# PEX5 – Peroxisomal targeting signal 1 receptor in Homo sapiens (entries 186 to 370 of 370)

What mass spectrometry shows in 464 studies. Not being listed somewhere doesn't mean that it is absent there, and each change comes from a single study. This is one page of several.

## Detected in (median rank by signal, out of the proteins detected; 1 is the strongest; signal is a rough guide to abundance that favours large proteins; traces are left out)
- A375 cells — no. 4100 of 7400 (4 studies, 3800 to 4600)
- cardiac endothelial cells — no. 4400 of 8400 (1 study)
- cholangiocytes — no. 4200 of 7500 (1 study)
- choroid plexus organoids — no. 3800 of 6300 (1 study)
- Hep3B2.1-7 cells — no. 3900 of 6600 (1 study)
- Caco-2 cells (Homo sapiens with Severe acute respiratory syndrome coronavirus 2) — no. 3500 of 5200 (1 study)
- BT-474 cells — no. 3800 of 6100 (3 studies, 3000 to 4900)
- HMy2.C1R cells — no. 4300 of 7700 (1 study)
- kidney endothelial cells — no. 4500 of 8500 (1 study)
- BT-549 cells — no. 4200 of 7500 (1 study)
- ARPE-19 cells — no. 4400 of 8300 (1 study)
- PL-21 cells — no. 3700 of 5700 (1 study)
- umbilical vein endothelial cells — no. 3800 of 6200 (2 studies, 3600 to 4100)
- blood outgrowth endothelial cells — no. 4500 of 8300 (1 study)
- SW620 cells — no. 4000 of 6800 (3 studies, 3500 to 4200)
- induced pluripotent stem cells — no. 4300 of 7900 (10 studies, middle half 3900 to 4900)
- brain endothelial cells — no. 4500 of 8500 (1 study)
- HepG2 cells — no. 4400 of 8200 (9 studies, middle half 3700 to 5100)
- LGG275 astrocytoma cells — no. 3600 of 5300 (1 study)
- kidney — no. 3900 of 6400 (1 study)
- MDA-MB-468 cells — no. 4000 of 6700 (3 studies, 3600 to 4200)
- HFFF-TERT fibroblasts (Homo sapiens with Human betaherpesvirus 5) — no. 4100 of 7000 (2 studies, 3300 to 4900)
- renal proximal tubular epithelial cells (Homo sapiens with BK polyomavirus) — no. 4300 of 7500 (1 study)
- OPM-2 cells — no. 4500 of 8100 (1 study)
- H4 cells — no. 3600 of 5100 (1 study)
- cultured cancer cells — no. 4500 of 8300 (1 study)
- Ewing sarcoma cells — no. 4300 of 7300 (1 study)
- jejunal mucosa — no. 4000 of 6400 (1 study)
- anterior lens capsule — no. 3700 of 5500 (1 study)
- NCI-H1975 cells — no. 4400 of 7900 (1 study)
- renal proximal tubular epithelial cells — no. 4300 of 7500 (1 study)
- articular chondrocytes — no. 4200 of 7200 (1 study)
- osteoblasts — no. 4200 of 7100 (1 study)
- QBI-293 cells — no. 4200 of 7000 (1 study)
- embryonic stem cells — no. 4800 of 9000 (3 studies, 4700 to 4900)
- osteosarcoma cells — no. 4200 of 7100 (1 study)
- U937 cells — no. 4000 of 6400 (3 studies, 1800 to 4400)
- LNCaP AI cells — no. 4100 of 6700 (1 study)
- MDA-MB-231-LM2 cells — no. 3800 of 5600 (1 study)
- K562 cells — no. 4300 of 7100 (13 studies, middle half 3700 to 4600)
- dermal microvascular endothelial cells — no. 4200 of 6700 (2 studies, 3800 to 4600)
- Huh7 cells (Homo sapiens with SARS coronavirus) — no. 4100 of 6500 (1 study)
- Hs 578T cells — no. 3800 of 5500 (1 study)
- EBC-1 cells — no. 4300 of 7100 (1 study)
- skin organoid epidermis — no. 4300 of 7100 (1 study)
- Merkel cell carcinoma xenograft tumor (Homo sapiens with Mus musculus) — no. 5300 of 11000 (1 study)
- iPSC-derived cardiac cells — no. 4300 of 6800 (1 study)
- bone marrow mesenchymal stem cells — no. 4300 of 7100 (1 study)
- prostate cancer cells — no. 5100 of 9600 (1 study)
- kidney cortex — no. 4100 of 6200 (1 study)
- giant cell tumor of bone cells — no. 4400 of 7000 (1 study)
- K029A cells — no. 4200 of 6600 (1 study)
- glioblastoma cells — no. 4400 of 7200 (3 studies, 3100 to 4600)
- BT-20 cells — no. 4700 of 8100 (1 study)
- T-REx-293 cells — no. 4400 of 7100 (2 studies, 3200 to 5600)
- pericytes (Homo sapiens with Severe acute respiratory syndrome coronavirus 2) — no. 4200 of 6500 (1 study)
- A549-hACE2 cells — no. 4300 of 6700 (1 study)
- neural progenitor cells — no. 4500 of 7300 (3 studies, 3700 to 4900)
- urothelial cells — no. 4600 of 7500 (1 study)
- OVCAR-3 cells — no. 4900 of 8700 (2 studies, 4100 to 5800)
- urothelial cells (Homo sapiens with BK polyomavirus) — no. 4600 of 7500 (1 study)
- A549-hACE2 cells (Homo sapiens with Severe acute respiratory syndrome coronavirus 2) — no. 4400 of 6700 (1 study)
- EOL-1 cells — no. 4100 of 5900 (1 study)
- T47D cells — no. 4100 of 5900 (1 study)
- MOLT-4 cells — no. 4200 of 6100 (1 study)
- Ramos cells — no. 4400 of 6700 (2 studies, 4000 to 4700)
- U-87 MG cells — no. 4800 of 7900 (2 studies, 3700 to 5900)
- pericytes (Homo sapiens with Human immunodeficiency virus 1 with Severe acute respiratory syndrome coronavirus 2) — no. 4300 of 6500 (1 study)
- KG-1 cells — no. 4200 of 6000 (1 study)
- foreskin fibroblasts — no. 4600 of 7200 (1 study)
- embryoid bodies — no. 4600 of 7200 (1 study)
- lung — no. 5400 of 9800 (2 studies, 5300 to 5500)
- organotypic epidermis — no. 4500 of 6700 (1 study)
- KM12C cells — no. 4500 of 6800 (1 study)
- gastric cancer cell lines — no. 4700 of 7500 (1 study)
- patient-derived tumoroids — no. 4500 of 6600 (1 study)
- ovarian tumor — no. 5000 of 8100 (2 studies, 4400 to 5500)
- U1 cells (Homo sapiens with Human immunodeficiency virus 1) — no. 4400 of 6400 (1 study)
- A-498 cells — no. 4800 of 7400 (1 study)
- CD4+ T cells — no. 4900 of 7700 (1 study)
- KCNR cells — no. 5200 of 8700 (1 study)
- H441 cells — no. 5000 of 7700 (2 studies, 4700 to 5300)
- HT-1080 cells — no. 5100 of 8200 (1 study)
- A431 cells — no. 5100 of 8000 (2 studies, 4600 to 5600)
- liver sinusoidal endothelial cells — no. 4700 of 6800 (1 study)
- placenta barrier model — no. 4900 of 7200 (1 study)
- VCaP cells — no. 4900 of 7100 (1 study)
- mobilized peripheral blood CD34+ cells — no. 5300 of 8300 (1 study)
- leukemic stem/progenitor cells — no. 5100 of 7800 (1 study)
- DLD-1 cells — no. 5600 of 9300 (2 studies, 5300 to 5900)
- MD55A3 cells — no. 5100 of 7700 (1 study)
- D283 Med cells — no. 5700 of 9600 (1 study)
- MEG-01 cells — no. 5000 of 7300 (2 studies)
- MAST109 cells — no. 5500 of 8700 (1 study)
- Mast97 cells — no. 5500 of 8700 (1 study)
- WM239A cells — no. 5000 of 7200 (1 study)
- colon organoids — no. 5100 of 7500 (1 study)
- SK-MEL-147 cells — no. 5300 of 8000 (1 study)
- 293T cells (Homo sapiens with Severe acute respiratory syndrome coronavirus 2) — no. 5200 of 7600 (1 study)
- LP-1 cells — no. 5400 of 8100 (1 study)
- 293T cells — no. 5200 of 7600 (1 study)
- iPSC-derived astrocytes (Homo sapiens with JC polyomavirus) — no. 5300 of 7600 (1 study)
- HT-29 cells — no. 5800 of 9100 (3 studies, 3400 to 5900)
- head and neck squamous cell carcinoma tumor — no. 5900 of 9200 (1 study)

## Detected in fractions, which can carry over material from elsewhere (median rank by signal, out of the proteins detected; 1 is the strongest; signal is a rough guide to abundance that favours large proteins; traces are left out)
- Caco-2 cells, extracellular vesicles — no. 110 of 1700 (1 study)
- HUVEC, extracellular vesicles (Homo sapiens with Zika virus) — no. 110 of 660 (1 study)

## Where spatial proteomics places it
- cytosol — U2OS cells, NCI-H727 cells, SGBS adipocytes, SGBS preadipocytes
- cytosol, including cytoskeleton — HCC827 cells, U251 cells

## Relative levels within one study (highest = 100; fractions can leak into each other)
- hepatocytes 100, hepatic stellate cells 37, liver sinusoidal endothelial cells 15, Kupffer cells 8
- RKO cells 100, induced pluripotent stem cells 37, HT-29 cells 34
- TT cells 100, COR-L24 cells 90, KYSE-270 cells 82, SU.86.86 cells 10
- Hep3B cells 100, Huh7 cells 77, PH5CH hepatocytes 75, HLE cells 68, down to HuH-1 cells 11
- Jurkat cells 100, LPS141 cells 90, NCI-H2030 cells 79, BLM cells 56, down to SK-MEL-2 cells 23
- Panc 10.05 cells 100, HPAC cells 58, MIA PaCa-2 cells 51, PANC-1 cells 29, down to AsPC-1 cells 15
- Hep3B cells 100, Huh7 cells 78, PH5CH cells 75, HLE cells 69, down to HuH-1 cells 11
- fractions of neural stem cells: cytosol 100, whole 88, nucleus 46
- fractions of HEK293T cells: REEP5-positive ER membrane vesicles 100, microsomes 51, whole 38

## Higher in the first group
- NS1 G184R vs NS1 G184 virus (dsRNA-binding mutant, F103/M106 background) — human A549 cells — 1.7× (n=6)
- TGS1 knockdown vs control shRNA — human acute myeloid leukaemia cells — 1.5× (n=3)
- EBV infection (2 days) vs uninfected — primary B cells isolated from human peripheral blood and cultured — 1.7× (n=3)
- auxin-induced UPF1 depletion (15 h) vs DMSO — human HCT116 cells with auxin-inducible degron-tagged UPF1 — 1.5× (n=5)
- serum starvation (0.01% FBS, 1 day) vs complete medium — proliferative early-passage human IMR90 lung fibroblasts — 1.6× (n=3)
- day 1 vs day 0 of neuronal differentiation — H9 human embryonic stem cells differentiating into induced neurons by NGN2 induction — 2.3× (n=2)
- day 2 vs day 0 of neuronal differentiation — H9 human embryonic stem cells differentiating into induced neurons by NGN2 induction — 1.6× (n=2)
- day 4 vs day 0 of neuronal differentiation — H9 human embryonic stem cells differentiating into induced neurons by NGN2 induction — 1.5× (n=2)
- day 6 vs day 0 of neuronal differentiation — H9 human embryonic stem cells differentiating into induced neurons by NGN2 induction — 1.6× (n=2); this study has 3 more such comparisons
- day 7 of neuronal induction vs undifferentiated iPSCs — human iPSC-derived cells carrying doxycycline-inducible NGN2, cultured feeder-free — 1.6× (n=3)
- day 14 of neuronal induction vs undifferentiated iPSCs — human iPSC-derived cells carrying doxycycline-inducible NGN2, cultured feeder-free — 1.6× (n=3)
- HSV-1 (MOI 1, 5 days) vs mock infection — human iPSC-derived (KOLF2.1J) neurons differentiated for 21 days — 1.6× (n=3)
- day 34 vs day 22 of differentiation — kidney organoids differentiated from human induced pluripotent stem cells — 2× (n=3)
- differentiation day 2 (48 h) vs proliferating myoblasts (day -1) — immortalized human KM155C25 skeletal muscle satellite cells — 1.4× (n=3)
- differentiation day 3 (72 h) vs proliferating myoblasts (day -1) — immortalized human KM155C25 skeletal muscle satellite cells — 1.4× (n=3)
- differentiation day 4 (96 h) vs proliferating myoblasts (day -1) — immortalized human KM155C25 skeletal muscle satellite cells — 1.4× (n=3)
- day 15 of differentiation vs day 0, wild type — human LUHMES cells differentiated towards neurons in culture — 2.4× (n=3)
- radioresistant OE33R vs parental radiosensitive OE33P — human OE33 oesophageal adenocarcinoma cells — 2× (n=4)
- day 8 vs day 0 of neuronal induction, 2D culture — human ReNcell neural stem cells differentiated into neurons — 1.4× (n=2)
- differentiated vs undifferentiated, wild type — human SH-SY5Y neuroblastoma cells — 1.6× (n=3)
- MZ1-resistant vs parental — human SUM159 breast cancer cells — 1.6× (n=4)

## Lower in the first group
- interferon gamma (600 ng/ml, 48 h) vs DMSO vehicle control — colorectal cancer patient-derived organoid cells expanded in culture — 1.4× (n=3)
- embryoid body differentiation vs undifferentiated stem cells — embryoid bodies differentiated from human HS980 embryonic stem cells vs human HS980 embryonic stem cells — 1.3× (n=3)
- indisulam (24 h) vs DMSO — human HCT116 cells — 1.8× (n=6)
- AAV5 triple transfection (72 h) vs mock transfection — human FreeStyle 293-F (HEK293) suspension cells — 4.2× (n=3)
- MRPS31 knockout vs wild type — human HEK293 cells — quantified only in wild-type (n=4)
- MG132 vs DMSO in cysteine-free medium — human HEK293T cells — 1.7× (n=4)
- narciclasine (24 h) vs DMSO — human HMC3 microglial cells — 1.7× (n=3)
- day 4 of differentiation vs day 0 iPSCs — human Ff-I01 iPSCs differentiated into hepatocyte-like cells in 2D culture — 1.5× (n=2)
- day 7 of differentiation vs day 0 iPSCs — human Ff-I01 iPSCs differentiated into hepatocyte-like cells in 2D culture — 1.8× (n=3)
- day 9 of differentiation vs day 0 iPSCs — human Ff-I01 iPSCs differentiated into hepatocyte-like cells in 2D culture — 1.8× (n=3)
- day 11 of differentiation vs day 0 iPSCs — human Ff-I01 iPSCs differentiated into hepatocyte-like cells in 2D culture — 1.9× (n=3); this study has 3 more such comparisons
- basal-out suspension culture vs Matrigel culture, both in differentiation medium for 6 days — human jejunal enteroids derived from adult stem cells — 2.7× (n=4)
- 10 nM R1881 vs ethanol vehicle — human LNCaP cells grown in charcoal-stripped serum medium — 1.8× (n=3)
- compound T (48 h) vs DMSO — human LNCaP cells — 1.6× (n=3)
- tamoxifen-resistant (TAMR) vs parental, both serum-starved and unstimulated — human MCF7 breast cancer cells — 1.7× (n=3)
- long-term estrogen-deprived (LTED) cells in their own estrogen-free medium vs parental cells in normal medium — human MCF7 breast cancer cells — 1.6× (n=3)
- 5 uM brequinar (24 h) vs DMSO — human PaTu-8902 pancreatic cancer cells — 1.5× (n=3)
- 500 nM brequinar (7 days) vs DMSO — human PaTu-8902 pancreatic cancer cells — 1.7× (n=3)
- 5 uM brequinar (7 days) vs DMSO — human PaTu-8902 pancreatic cancer cells — 1.5× (n=3)
- retinoic acid (7 days) vs vehicle — human SH-SY5Y neuroblastoma cells — 1.7× (n=3)
- FT671 vs DMSO, undifferentiated — human SH-SY5Y neuroblastoma cells — 1.6× (n=3)
- hypoxia vs normoxia, both at pH 6.4 — human SW1222 colorectal cancer cells — 1.8× (n=3)
- 1 nM R1881 for 28 h vs DMSO — human VCaP prostate cancer cells after 2 days in hormone-deprived medium — 1.5× (n=3)
- reconditioning with whole blood vs decellularized — tissue-engineered human veins — 1.4× (n=15)

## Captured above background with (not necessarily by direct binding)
- C-terminally tagged ULK1 proximity labeling vs HA-miniTURBO-GFP — miniTURBO proximity-labeling pull-downs from human cells stably expressing HA-miniTURBO constructs — 3.1× (n=3)
- BirA-ADAR1 p150 vs BirA-GFP, both poly(I:C) treated — BioID proximity-labeling pull-downs from human Flp-In T-REx 293 cells — 2.3× (n=3)
- BirA-ADAR1 p150 EAA mutant vs BirA-GFP, both poly(I:C) treated — BioID proximity-labeling pull-downs from human Flp-In T-REx 293 cells — 2.1× (n=3)
- GFP-FIP200 pull-down vs GFP alone, EBSS starvation for 2 h — GFP-Trap pull-downs from doxycycline-induced human Flp-In T-REx 293 cells — 19× (n=3)
- BirA*-LSD1 pull-down vs BirA*-NLS — streptavidin pull-downs from human HEK293T cells transiently expressing BirA* fusion proteins — quantified only in LSD1 bait (n=3)
- BirA*-PHF21A pull-down vs BirA*-NLS — streptavidin pull-downs from human HEK293T cells transiently expressing BirA* fusion proteins — quantified only in PHF21A bait (n=3)
- APEX2-HspB2 with equimolar HspB3 vs APEX2-NLS control — streptavidin pull-downs of biotinylated proteins from human HEK293T cells — 3.7× (n=2)
- EV RNA-tagged pull-down vs control, 1 h co-incubation — RNA-binding protein pull-downs from human Jurkat T cells co-incubated with EVs from RBE cells — 2.2× (n=3)
- anti-Migfilin pull-down vs control IgG pull-down — anti-Migfilin or control IgG immunoprecipitates from human KP4 pancreatic cancer cells — quantified only in Migfilin IP (n=3)
- Flag-Tet2CD pull-down vs empty vector pull-down — anti-FLAG pull-downs from human SW620 colon cancer cells — quantified only in SW620 Tet2CD (n=3, technical repeats)
- APEX2-ULK1 wild type vs APEX2 alone, both tethered to mitochondria — APEX2 proximity-labelling streptavidin pull-downs from human U2OS Flp-In T-REx cells expressing mitochondria-anchored FRB-FIS1 — 3.4× (n=3)
- APEX2-ULK1-K46I vs APEX2 alone, both tethered to mitochondria — APEX2 proximity-labelling streptavidin pull-downs from human U2OS Flp-In T-REx cells expressing mitochondria-anchored FRB-FIS1 — 5.7× (n=3)

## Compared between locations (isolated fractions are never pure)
- primary adipocytes vs stromal vascular fraction — Homo sapiens — 1.6× higher (n=7)
- nucleus vs cytosol, resting cells — Homo sapiens CD4+ T cells — 4.5× lower (n=3)
- membrane/organelle fraction vs cytosol, resting cells — Homo sapiens CD4+ T cells — 1.9× lower (n=3)
- nuclear vs cytoplasmic fraction, mock-infected — Homo sapiens foreskin fibroblasts — 2.1× lower (n=3)
- microsomes vs cell lysate — human HEK293T cells expressing cleavable epitope-tagged REEP5 — 1.3× higher (n=3)
- HepG2 cells vs PH5CH hepatocytes — Homo sapiens — 1.6× lower (n=3)
- liver sinusoidal endothelial cells vs hepatocytes — Homo sapiens — 4.8× lower (n=3)
- nucleus vs whole cell input — human neural stem cells — 1.9× lower (n=4)
- nucleus vs cytosol — human neural stem cells — 2.1× lower (n=4)
- RKO cells vs iPSCs — Homo sapiens — 2.7× higher (n=3)
- whole adipose tissue vs stromal vascular fraction — Homo sapiens — 1.7× higher (n=7)